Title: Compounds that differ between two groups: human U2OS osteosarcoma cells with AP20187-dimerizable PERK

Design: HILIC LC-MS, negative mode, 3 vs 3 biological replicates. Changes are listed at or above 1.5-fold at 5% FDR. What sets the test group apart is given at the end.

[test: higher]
Phosphoethanolamine | 7x, 3/3 agree, q=4e-06
Orotic acid | 4.5x, 3/3 agree, q=4e-06
Erythrose 4-phosphate | 3.6x, 3/3 agree, q=2e-05
Glucose 6-phosphate | 3.2x, 3/3 agree, q=2e-06
Fructose 6-phosphate | 3x, 3/3 agree, q=4e-06
Phosphoserine | 2.6x, 3/3 agree, q=2e-05
CDP-ethanolamine | 2.3x, 3/3 agree, q=0.0004
Sedoheptulose 7-phosphate | 2.2x, 3/3 agree, q=0.0001
Ribulose 5-phosphate | 2.1x, 3/3 agree, q=0.0001
6-Phosphogluconic acid | 2x, 3/3 agree, q=4e-05
Fructose 1,6-bisphosphate | 2x, 3/3 agree, q=6e-05
gamma-Glutamylcysteine | 1.9x, 3/3 agree, q=3e-05
N-Acetylglucosamine 6-phosphate | 1.8x, 3/3 agree, q=0.0005
Inosine | 1.7x, 3/3 agree, q=0.01
Asparagine | 1.6x, 3/3 agree, q=3e-05
CTP | 1.6x, 3/3 agree, q=0.002
Ribose 1-phosphate | 1.6x, 3/3 agree, q=0.002
Ophthalmic acid | 1.6x, 3/3 agree, q=0.005
Thymine | 1.5x, 3/3 agree, q=0.0008

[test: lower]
Aconitic acid | 3.4x, 3/3 agree, q=1e-05
Citric acid | 2.7x, 3/3 agree, q=5e-06
Galactonic acid | 2.3x, 3/3 agree, q=2e-05
Glyceraldehyde 3-phosphate | 2.1x, 3/3 agree, q=4e-05
2-Oxoglutaric acid | 2x, 3/3 agree, q=4e-06
Taurine | 1.9x, 3/3 agree, q=1e-05
Ascorbic acid | 1.8x, 3/3 agree, q=0.001
IMP | 1.8x, 3/3 agree, q=0.002
Fumaric acid | 1.8x, 3/3 agree, q=2e-05
Malic acid | 1.8x, 3/3 agree, q=1e-05
N-Acetyltaurine | 1.7x, 3/3 agree, q=0.0002
Cysteic acid | 1.6x, 3/3 agree, q=0.0004
N-Acetylmethionine | 1.6x, 3/3 agree, q=0.0006
Hypotaurine | 1.6x, 3/3 agree, q=0.0009
myo-Inositol | 1.5x, 3/3 agree, q=0.0001
Lactic acid | 1.5x, 3/3 agree, q=3e-05
Phosphoenolpyruvic acid | 1.5x, 3/3 agree, q=0.0002

The comparison: AP20187 24 h vs vehicle, wild-type ATF4. In these U2OS osteosarcoma cells, AP20187 dimerizes and activates an engineered PERK kinase. This triggers the integrated stress response, which reduces general protein synthesis and induces ATF4 and its metabolic targets. Wild-type cells treated for 24 h were compared with vehicle controls by HILIC LC-MS in negative mode.

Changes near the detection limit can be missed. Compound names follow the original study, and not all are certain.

Phosphoethanolamine shows the largest rise, alongside hexose phosphates, pentose phosphate intermediates and orotic acid. Several TCA cycle intermediates are lower: citrate, aconitate, 2-oxoglutarate, fumarate and malate. Taurine and hypotaurine are also reduced.